Proteins of the cytoplasmic fraction of untreated human HCT116 colorectal carcinoma cells (rows 1–169 of 2706)

HCT116 is a human colorectal carcinoma cell line. Untreated or solvent-treated cells were lysed in an isotonic buffer, and the soluble fraction left after the nuclei were pelleted was analysed by label-free shotgun proteomics. These cells were the controls for treatment with the ruthenium anticancer drug BOLD-100 (KP1339).

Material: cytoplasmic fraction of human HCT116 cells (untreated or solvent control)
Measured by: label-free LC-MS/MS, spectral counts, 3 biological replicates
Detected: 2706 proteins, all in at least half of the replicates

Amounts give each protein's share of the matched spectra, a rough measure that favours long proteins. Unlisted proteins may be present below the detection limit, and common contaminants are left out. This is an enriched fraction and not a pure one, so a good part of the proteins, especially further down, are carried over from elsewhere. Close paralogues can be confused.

Rank,Symbol,Accession,Protein,Share (ppm),Found in,Usual location
1,HSPD1,P10809,"60 kDa heat shock protein, mitochondrial",7700,3/3,mitochondrion
2,FASN,P49327,Fatty acid synthase,7500,3/3,cytoplasm and melanosome
3,GAPDH,P04406,Glyceraldehyde-3-phosphate dehydrogenase,6900,3/3,cytoplasm and cytosol
4,ENO1,P06733,Alpha-enolase,6400,3/3,cytoplasm and cell membrane
5,EEF1A1,P68104,Elongation factor 1-alpha 1,5800,3/3,cytoplasm and nucleus
6,HSP90AA1,P07900,Heat shock protein HSP 90-alpha,5700,3/3,nucleus and cytoplasm
7,MYH9,P35579,Myosin-9,5300,3/3,cytoplasm and cytoskeleton
8,EEF2,P13639,Elongation factor 2,5100,3/3,cytoplasm and nucleus
9,ACTB,P60709,"Actin, cytoplasmic 1",4900,3/3,cytoplasm and cytoskeleton
10,HSP90AB1,P08238,Heat shock protein HSP 90-beta,4800,3/3,cytoplasm and melanosome
11,PKM,P14618,Pyruvate kinase PKM,4800,3/3,cytoplasm and nucleus
12,CLTC,Q00610,Clathrin heavy chain 1,4400,3/3,cytoplasmic vesicle membrane and membrane
13,TUBB,P07437,Tubulin beta chain,4400,3/3,cytoplasm and cytoskeleton
14,AKAP12,Q02952,A-kinase anchor protein 12,4300,3/3,cytoplasm and cell cortex
15,DYNC1H1,Q14204,Cytoplasmic dynein 1 heavy chain 1,3700,3/3,cytoplasm and cytoskeleton
16,ALDOA,P04075,Fructose-bisphosphate aldolase A,3400,3/3,cytoplasm and myofibril
17,HSPA8,P11142,Heat shock cognate 71 kDa protein,3300,3/3,cytoplasm and melanosome
18,FLNA,P21333,Filamin-A,3300,3/3,cytoplasm and cell cortex
19,LRPPRC,P42704,"Leucine-rich PPR motif-containing protein, mitochondrial",3100,3/3,mitochondrion and nucleus
20,HSP90B1,P14625,Endoplasmin,3100,3/3,endoplasmic reticulum and sarcoplasmic reticulum lumen
21,TKT,P29401,Transketolase,3000,3/3,
22,EZR,P15311,Ezrin,3000,3/3,apical cell membrane and cell projection
23,IQGAP1,P46940,Ras GTPase-activating-like protein IQGAP1,2900,3/3,cell membrane and nucleus
24,HSPA5,P11021,Endoplasmic reticulum chaperone BiP,2900,3/3,endoplasmic reticulum and melanosome
25,AHNAK,Q09666,Neuroblast differentiation-associated protein AHNAK,2800,3/3,nucleus
26,HSPA4,P34932,Heat shock 70 kDa protein 4,2800,3/3,cytoplasm
27,ATP5F1B,P06576,"ATP synthase F(1) complex subunit beta, mitochondrial",2700,3/3,mitochondrion
28,UBA1,P22314,Ubiquitin-like modifier-activating enzyme 1,2700,3/3,cytoplasm and mitochondrion
29,XRCC6,P12956,X-ray repair cross-complementing protein 6,2600,3/3,nucleus and chromosome
30,HSPH1,Q92598,Heat shock protein 105 kDa,2600,3/3,cytoplasm
31,ACTN4,O43707,Alpha-actinin-4,2500,3/3,nucleus and cytoplasm
32,EPRS1,P07814,Bifunctional glutamate/proline--tRNA ligase,2500,3/3,cytoplasm and cytosol
33,ACLY,P53396,ATP-citrate synthase,2400,3/3,cytoplasm and cytosol
34,VCP,P55072,Transitional endoplasmic reticulum ATPase,2400,3/3,cytoplasm and cytosol
35,ANXA2,P07355,Annexin A2,2400,3/3,secreted and extracellular space
36,CCT5,P48643,T-complex protein 1 subunit epsilon,2300,3/3,cytoplasm and cytoskeleton
37,CCT2,P78371,T-complex protein 1 subunit beta,2300,3/3,cytoplasm
38,HSPA9,P38646,"Stress-70 protein, mitochondrial",2300,3/3,mitochondrion and nucleus
39,TLN1,Q9Y490,Talin-1,2200,3/3,cell projection and ruffle membrane
40,VCL,P18206,Vinculin,2200,3/3,cell membrane and cell junction
41,HYOU1,Q9Y4L1,Hypoxia up-regulated protein 1,2200,3/3,endoplasmic reticulum
42,XRCC5,P13010,X-ray repair cross-complementing protein 5,2100,3/3,nucleus and nucleolus
43,CKB,P12277,Creatine kinase B-type,2100,3/3,cytoplasm and cytosol
44,PSMD2,Q13200,26S proteasome non-ATPase regulatory subunit 2,2100,3/3,
45,KPNB1,Q14974,Importin subunit beta-1,2000,3/3,cytoplasm and nucleus
46,CAD,P27708,Multifunctional protein CAD,2000,3/3,cytoplasm and nucleus
47,ANXA1,P04083,Annexin A1,2000,3/3,nucleus and cytoplasm
48,VARS1,P26640,Valine--tRNA ligase,2000,3/3,
49,TUBA1C,Q9BQE3,Tubulin alpha-1C chain,2000,3/3,cytoplasm and cytoskeleton
50,CCT8,P50990,T-complex protein 1 subunit theta,2000,3/3,cytoplasm and cytoskeleton
51,NPEPPS,P55786,Puromycin-sensitive aminopeptidase,2000,3/3,cytoplasm and cytosol
52,IARS1,P41252,"Isoleucine--tRNA ligase, cytoplasmic",1900,3/3,cytoplasm and cytosol
53,TPI1,P60174,Triosephosphate isomerase,1900,3/3,cytoplasm
54,EEF1G,P26641,Elongation factor 1-gamma,1900,3/3,
55,GCN1,Q92616,Stalled ribosome sensor GCN1,1900,3/3,cytoplasm
56,MYOF,Q9NZM1,Myoferlin,1900,3/3,cell membrane and nucleus
57,CCT3,P49368,T-complex protein 1 subunit gamma,1900,3/3,cytoplasm
58,PDIA3,P30101,Protein disulfide-isomerase A3,1900,3/3,endoplasmic reticulum and melanosome
59,ATIC,P31939,Bifunctional purine biosynthesis protein ATIC,1900,3/3,cytoplasm and cytosol
60,GDI2,P50395,Rab GDP dissociation inhibitor beta,1900,3/3,cytoplasm and membrane
61,TUBA1A,Q71U36,Tubulin alpha-1A chain,1800,2/3,cytoplasm and cytoskeleton
62,P4HB,P07237,Protein disulfide-isomerase,1800,3/3,endoplasmic reticulum and melanosome
63,IPO5,O00410,Importin-5,1800,3/3,cytoplasm and nucleus
64,TCP1,P17987,T-complex protein 1 subunit alpha,1800,3/3,cytoplasm and cytosol
65,PFN1,P07737,Profilin-1,1800,3/3,cytoplasm and cytoskeleton
66,PGK1,P00558,Phosphoglycerate kinase 1,1800,3/3,cytoplasm and cytosol
67,LDHA,P00338,L-lactate dehydrogenase A chain,1800,3/3,cytoplasm
68,EIF3A,Q14152,Eukaryotic translation initiation factor 3 subunit A,1800,3/3,cytoplasm
69,GART,P22102,Trifunctional purine biosynthetic protein adenosine-3,1800,3/3,
70,PA2G4,Q9UQ80,Proliferation-associated protein 2G4,1800,3/3,cytoplasm and nucleus
71,CAPN2,P17655,Calpain-2 catalytic subunit,1700,3/3,cytoplasm and cell membrane
72,CCT6A,P40227,T-complex protein 1 subunit zeta,1700,3/3,cytoplasm
73,HSPA1A,P08107,Heat shock 70 kDa protein 1A/1B,1700,3/3,
74,ITGB4,P16144,Integrin beta-4,1700,3/3,cell membrane and cell junction
75,PPIA,P62937,Peptidyl-prolyl cis-trans isomerase A,1700,3/3,cytoplasm and secreted
76,PYGL,P06737,"Glycogen phosphorylase, liver form",1700,3/3,cytoplasm and cytosol
77,FLNB,O75369,Filamin-B,1700,3/3,cytoplasm and cell cortex
78,EIF4A1,P60842,Eukaryotic initiation factor 4A-I,1700,3/3,cytoplasm and perinuclear region
79,YWHAE,P62258,14-3-3 protein epsilon,1600,3/3,nucleus and cytoplasm
80,CCT7,Q99832,T-complex protein 1 subunit eta,1600,3/3,cytoplasm
81,AARS1,P49588,"Alanine--tRNA ligase, cytoplasmic",1600,3/3,cytoplasm and nucleus
82,PABPC1,P11940,Polyadenylate-binding protein 1,1600,3/3,cytoplasm and stress granule
83,YWHAZ,P63104,14-3-3 protein zeta/delta,1600,3/3,cytoplasm and melanosome
84,PSMD1,Q99460,26S proteasome non-ATPase regulatory subunit 1,1600,3/3,
85,GANAB,Q14697,Neutral alpha-glucosidase AB,1500,3/3,endoplasmic reticulum and Golgi
86,CAPN1,P07384,Calpain-1 catalytic subunit,1500,3/3,cytoplasm and cell membrane
87,CCT4,P50991,T-complex protein 1 subunit delta,1500,3/3,cytoplasm and melanosome
88,CAND1,Q86VP6,Cullin-associated NEDD8-dissociated protein 1,1500,3/3,cytoplasm and nucleus
89,EIF4G1,Q04637,Eukaryotic translation initiation factor 4 gamma 1,1500,3/3,cytoplasm and nucleus
90,GPI,P06744,Glucose-6-phosphate isomerase,1500,3/3,cytoplasm and secreted
91,MTHFD1,P11586,"C-1-tetrahydrofolate synthase, cytoplasmic",1500,3/3,cytoplasm
92,ATP1A1,P05023,Sodium/potassium-transporting ATPase subunit alpha-1,1500,3/3,cell membrane and basolateral cell membrane
93,TRIM28,Q13263,Transcription intermediary factor 1-beta,1500,3/3,nucleus
94,ACTN1,P12814,Alpha-actinin-1,1500,3/3,cytoplasm and cytoskeleton
95,CSE1L,P55060,Exportin-2,1500,3/3,cytoplasm and nucleus
96,FKBP4,Q02790,Peptidyl-prolyl cis-trans isomerase FKBP4,1500,3/3,cytoplasm and cytosol
97,IMPDH2,P12268,Inosine-5'-monophosphate dehydrogenase 2,1500,3/3,cytoplasm and nucleus
98,KRT8,P05787,"Keratin, type II cytoskeletal 8",1400,3/3,cytoplasm and nucleus
99,CALR,P27797,Calreticulin,1400,3/3,endoplasmic reticulum and cytoplasm
100,KIF5B,P33176,Kinesin-1 heavy chain,1400,3/3,cytoplasm and cytoskeleton
101,SYNCRIP,O60506,Heterogeneous nuclear ribonucleoprotein Q,1400,3/3,cytoplasm and microsome
102,ATP5F1A,P25705,"ATP synthase F(1) complex subunit alpha, mitochondrial",1400,3/3,mitochondrion and cell membrane
103,TRAP1,Q12931,"Heat shock protein 75 kDa, mitochondrial",1400,3/3,mitochondrion
104,PRDX1,Q06830,Peroxiredoxin-1,1400,3/3,cytoplasm and melanosome
105,ALDH1A3,P47895,Retinaldehyde dehydrogenase 3,1400,3/3,cytoplasm
106,PFKP,Q01813,"ATP-dependent 6-phosphofructokinase, platelet type",1400,3/3,cytoplasm
107,COPA,P53621,Coatomer subunit alpha,1400,3/3,cytoplasm and Golgi
108,XPO1,O14980,Exportin-1,1400,3/3,cytoplasm and nucleus
109,DDB1,Q16531,DNA damage-binding protein 1,1300,3/3,cytoplasm and nucleus
110,LDHB,P07195,L-lactate dehydrogenase B chain,1300,3/3,cytoplasm and mitochondrion
111,MCM3,P25205,DNA replication licensing factor MCM3,1300,3/3,nucleus and chromosome
112,PGAM1,P18669,Phosphoglycerate mutase 1,1300,3/3,
113,EIF3B,P55884,Eukaryotic translation initiation factor 3 subunit B,1300,3/3,cytoplasm and stress granule
114,KRT19,P08727,"Keratin, type I cytoskeletal 19",1300,3/3,
115,PNP,P00491,Purine nucleoside phosphorylase,1300,3/3,cytoplasm
116,PDCD6IP,Q8WUM4,Programmed cell death 6-interacting protein,1300,3/3,cytoplasm and cytosol
117,NASP,P49321,Nuclear autoantigenic sperm protein,1300,3/3,cytoplasm and nucleus
118,DARS1,P14868,"Aspartate--tRNA ligase, cytoplasmic",1300,3/3,cytoplasm and cytosol
119,LARS1,Q9P2J5,"Leucine--tRNA ligase, cytoplasmic",1300,3/3,cytoplasm
120,MCM2,P49736,DNA replication licensing factor MCM2,1300,3/3,nucleus and chromosome
121,PYGB,P11216,"Glycogen phosphorylase, brain form",1300,3/3,
122,MVP,Q14764,Major vault protein,1300,3/3,cytoplasm and nucleus
123,TFRC,P02786,Transferrin receptor protein 1,1300,3/3,cell membrane and melanosome
124,SERPINH1,P50454,Serpin H1,1300,3/3,endoplasmic reticulum
125,NME1,P15531,Nucleoside diphosphate kinase A,1300,3/3,cytoplasm and nucleus
126,SND1,Q7KZF4,Staphylococcal nuclease domain-containing protein 1,1300,3/3,cytoplasm and nucleus
127,PPP2R1A,P30153,Serine/threonine-protein phosphatase 2A 65 kDa regulatory subunit A alpha isoform,1300,3/3,cytoplasm and nucleus
128,HSPB1,P04792,Heat shock protein beta-1,1200,3/3,cytoplasm and nucleus
129,TUFM,P49411,"Elongation factor Tu, mitochondrial",1200,3/3,mitochondrion
130,COPG1,Q9Y678,Coatomer subunit gamma-1,1200,3/3,cytoplasm and Golgi
131,LTA4H,P09960,Leukotriene A-4 hydrolase,1200,3/3,cytoplasm
132,MCM5,P33992,DNA replication licensing factor MCM5,1200,3/3,nucleus and chromosome
133,MDH2,P40926,"Malate dehydrogenase, mitochondrial",1200,3/3,mitochondrion
134,FLNC,Q14315,Filamin-C,1200,3/3,cytoplasm and membrane
135,ATP2A2,P16615,Sarcoplasmic/endoplasmic reticulum calcium ATPase 2,1200,3/3,endoplasmic reticulum and sarcoplasmic reticulum membrane
136,KARS1,Q15046,Lysine--tRNA ligase,1200,3/3,cytoplasm and cytosol
137,PAICS,P22234,Bifunctional phosphoribosylaminoimidazole carboxylase/phosphoribosylaminoimidazole succinocarboxamide synthetase,1200,3/3,
138,PDIA4,P13667,Protein disulfide-isomerase A4,1200,3/3,endoplasmic reticulum and melanosome
139,EIF5A,P63241,Eukaryotic translation initiation factor 5A-1,1200,3/3,cytoplasm and nucleus
140,COPB1,P53618,Coatomer subunit beta,1200,3/3,cytoplasm and Golgi
141,MAP4,P27816,Microtubule-associated protein 4,1200,3/3,cytoplasm and cytoskeleton
142,WDR1,O75083,WD repeat-containing protein 1,1200,3/3,cytoplasm and cytoskeleton
143,PPA1,Q15181,Inorganic pyrophosphatase,1200,3/3,cytoplasm
144,PREP,P48147,Prolyl endopeptidase,1200,3/3,cytoplasm
145,ANXA6,P08133,Annexin A6,1200,3/3,cytoplasm and melanosome
146,GPD2,P43304,"Glycerol-3-phosphate dehydrogenase, mitochondrial",1200,3/3,mitochondrion
147,ERO1A,Q96HE7,ERO1-like protein alpha,1200,3/3,endoplasmic reticulum and Golgi
148,G6PD,P11413,Glucose-6-phosphate 1-dehydrogenase,1200,3/3,cytoplasm and cytosol
149,RACK1,P63244,Small ribosomal subunit protein RACK1,1200,3/3,cell membrane and cytoplasm
150,NDRG1,Q92597,Protein NDRG1,1200,3/3,cytoplasm and cytosol
151,PLIN3,O60664,Perilipin-3,1200,3/3,lipid droplet and endosome membrane
152,MTAP,Q13126,S-methyl-5'-thioadenosine phosphorylase,1100,3/3,cytoplasm and nucleus
153,DHX15,O43143,ATP-dependent RNA helicase DHX15,1100,3/3,nucleus and nucleolus
154,MCM6,Q14566,DNA replication licensing factor MCM6,1100,3/3,nucleus and chromosome
155,RPSA,P08865,Small ribosomal subunit protein uS2,1100,3/3,cell membrane and cytoplasm
156,NARS1,O43776,"Asparagine--tRNA ligase, cytoplasmic",1100,3/3,cytoplasm
157,MCM4,P33991,DNA replication licensing factor MCM4,1100,3/3,nucleus and chromosome
158,CANX,P27824,Calnexin,1100,3/3,endoplasmic reticulum and mitochondrion
159,MARS1,P56192,"Methionine--tRNA ligase, cytoplasmic",1100,3/3,cytoplasm and cytosol
160,KHSRP,Q92945,Far upstream element-binding protein 2,1100,3/3,nucleus and cytoplasm
161,GARS1,P41250,Glycine--tRNA ligase,1100,3/3,cytoplasm and cell projection
162,PRMT1,Q99873,Protein arginine N-methyltransferase 1,1100,3/3,nucleus and nucleoplasm
163,ANXA5,P08758,Annexin A5,1100,3/3,
164,PSMC2,P35998,26S proteasome regulatory subunit 7,1100,3/3,cytoplasm
165,HNRNPU,Q00839,Heterogeneous nuclear ribonucleoprotein U,1100,3/3,nucleus and chromosome
166,AHCY,P23526,Adenosylhomocysteinase,1100,3/3,cytoplasm and melanosome
167,NAA15,Q9BXJ9,"N-alpha-acetyltransferase 15, NatA auxiliary subunit",1100,3/3,cytoplasm and nucleus
168,CTNNA1,P35221,Catenin alpha-1,1100,3/3,cytoplasm and cytoskeleton
169,CPNE3,O75131,Copine-3,1100,3/3,nucleus and cytoplasm

The most abundant proteins include glycolytic enzymes (GAPDH, ENO1, PKM, ALDOA), translation elongation factors, cytosolic chaperones and the lipogenic enzyme FASN, as expected for a proliferating carcinoma line. Because only nuclei were removed by centrifugation, the fraction is crude. It also holds endoplasmic reticulum proteins (HSPA5, HSP90B1, HYOU1) and mitochondrial proteins (HSPD1, LRPPRC, ATP5F1B).